Slc17a6, Vesicular glutamate transporter 2, Rattus norvegicus

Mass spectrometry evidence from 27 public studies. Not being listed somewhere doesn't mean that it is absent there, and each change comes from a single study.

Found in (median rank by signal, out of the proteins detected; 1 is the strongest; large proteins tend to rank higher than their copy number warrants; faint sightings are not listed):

• medial amygdala  #650 of 4500 (1 study)
• neocortex  #650 of 3300 (1 study)
• spinal cord  #1000 of 5500 (4 studies, 740 to 2500)
• nucleus accumbens  #1400 of 5900 (2 studies, 880 to 1900)
• spinal dorsal horn  #850 of 1700 (1 study)
• brain  #1200 of 3000 (6 studies, 530 to 1700)
• neurointermediate lobe of pituitary  #1900 of 7400 (2 studies, 1700 to 2100)
• hippocampus  #2200 of 5000 (6 studies, 620 to 4000)
• lateral septum  #2200 of 3800 (1 study)
• medial prefrontal cortex  #2500 of 4500 (1 study)
• frontal cortex  #3200 of 5800 (2 studies, 3100 to 3200)
• cerebellar white matter  #3100 of 4900 (1 study)

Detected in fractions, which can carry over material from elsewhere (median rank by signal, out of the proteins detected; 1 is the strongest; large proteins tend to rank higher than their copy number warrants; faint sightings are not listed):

• brain, synaptic vesicles  #36 of 2300 (2 studies, 30 to 41)

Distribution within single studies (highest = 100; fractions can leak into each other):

• brain 100

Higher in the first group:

• hippocampus of 8.5-month-old male rats; NHE6 knockout vs wild type: 1.6-fold (n=7)

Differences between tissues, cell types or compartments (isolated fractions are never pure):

• Rattus norvegicus brain; synaptic vesicle fraction vs synaptosome fraction: 23-fold higher (n=3)
• Rattus norvegicus; brain vs liver: quantified only in brain (n=3)
• Rattus norvegicus; liver vs brain: quantified only in brain (n=8, technical repeats)